Effect of HUWE1 knockdown on proteins co-purifying with MCL1 in human U2OS cells

MCL1 was immunoprecipitated from human U2OS osteosarcoma cells treated with either an siRNA against HUWE1 or a non-targeting control siRNA, and the pull-downs were compared. HUWE1 (MULE) is a HECT E3 ubiquitin ligase that binds MCL1 through its BH3 domain and ubiquitinates it for proteasomal degradation. MCL1 is an anti-apoptotic BCL-2 family protein that sequesters pro-apoptotic partners such as BAK.

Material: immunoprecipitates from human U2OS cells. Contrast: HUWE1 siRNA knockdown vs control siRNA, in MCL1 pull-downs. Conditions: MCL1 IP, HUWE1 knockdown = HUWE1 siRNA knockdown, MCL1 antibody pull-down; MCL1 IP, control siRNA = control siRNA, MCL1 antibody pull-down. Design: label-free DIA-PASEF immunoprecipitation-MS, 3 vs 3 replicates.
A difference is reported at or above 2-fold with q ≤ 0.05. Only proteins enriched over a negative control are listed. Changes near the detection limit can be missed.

Of 837 proteins tested, 1 was higher and 1 lower in “MCL1 IP, HUWE1 knockdown” than in “MCL1 IP, control siRNA”.

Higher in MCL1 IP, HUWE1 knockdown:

| symbol | accession | fold | same direction in |
| --- | --- | --- | --- |
| BAK1 | Q16611 | 2x | 3/3 |

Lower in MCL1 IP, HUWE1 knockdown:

| gene | protein id | fold | same direction in |
| --- | --- | --- | --- |
| HUWE1 | Q7Z6Z7 | 3.1x | 3/3 |

Few proteins passed the test for a difference between HUWE1 knockdown and control in the MCL1 pull-downs. The ligase itself was recovered about three-fold less, which fits its depletion and its known binding to MCL1. BAK1 co-purified about two-fold more with MCL1 after the knockdown.